## IRGQ – Immunity related GTPase Q in Equus caballus

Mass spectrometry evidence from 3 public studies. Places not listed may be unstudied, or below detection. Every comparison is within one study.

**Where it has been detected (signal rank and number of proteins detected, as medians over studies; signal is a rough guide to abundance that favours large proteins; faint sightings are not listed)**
  myofibroblasts; no. 630 of 3200 (1 study)
  endometrium; no. 1000 of 2000 (1 study)
  right atrium; no. 3200 of 4800 (1 study)